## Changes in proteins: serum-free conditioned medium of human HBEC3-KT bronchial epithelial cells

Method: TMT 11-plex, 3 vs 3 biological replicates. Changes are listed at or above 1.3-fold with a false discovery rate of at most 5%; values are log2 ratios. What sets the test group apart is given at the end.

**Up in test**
* SERPINA3 [P01011]  +0.7, 3/3 agree, q=0.0005
* TINAGL1 [Q9GZM7]  +0.7, 3/3 agree, q=0.009
* FUCA2 [Q9BTY2]  +0.4, 3/3 agree, q=0.002

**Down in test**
* PI3 [P19957]  -2.0, 2/2 agree, q=8e-05
* SERPINB5 [P36952]  -1.1, 3/3 agree, q=8e-05
* FN1 [P02751]  -1.1, 3/3 agree, q=8e-05
* SAA1 [P0DJI8]  -0.9, 2/2 agree, q=0.002
* ANXA2 [P07355]  -0.9, 3/3 agree, q=0.004
* SERPINB7 [O75635]  -0.8, 3/3 agree, q=0.0008
* S100A6 [P06703]  -0.7, 3/3 agree, q=0.001
* ANGPTL4 [Q9BY76]  -0.7, 3/3 agree, q=0.009
* C3 [P01024]  -0.6, 3/3 agree, q=0.0007
* LAMA3 [Q16787]  -0.6, 3/3 agree, q=0.001
* GM2A [P17900]  -0.6, 3/3 agree, q=0.002
* LAMB3 [Q13751]  -0.5, 3/3 agree, q=0.01
* CPA4 [Q9UI42]  -0.4, 3/3 agree, q=0.004
* LAMC2 [Q13753]  -0.4, 3/3 agree, q=0.004
* CDH13 [P55290]  -0.4, 3/3 agree, q=0.02

The comparison: EGFR L858R with dominant-negative p53 C-terminal fragment vs GFP with wild-type p53. HBEC3-KT are immortalized, non-transformed human bronchial epithelial cells. One line was engineered to express the activating EGFR L858R mutant together with a dominant-negative p53 C-terminal fragment that blocks normal p53 function. It is compared with cells expressing GFP and keeping wild-type p53. The combination mimics two alterations common in EGFR-mutant lung adenocarcinoma, and conditioned medium was collected after 24 hours in supplement-free medium.

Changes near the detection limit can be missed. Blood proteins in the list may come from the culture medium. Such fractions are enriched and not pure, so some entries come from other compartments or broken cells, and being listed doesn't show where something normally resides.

Most changes are decreases. Elafin drops about fourfold, and maspin (SERPINB5), a classic p53-induced gene, falls about twofold, consistent with loss of p53 activity. The laminin-332 chains LAMA3, LAMB3 and LAMC2 also decline, along with fibronectin, while alpha-1-antichymotrypsin and TINAGL1 rise. Because this line differs from the control in both EGFR and p53, the changes cannot be credited to either alteration alone.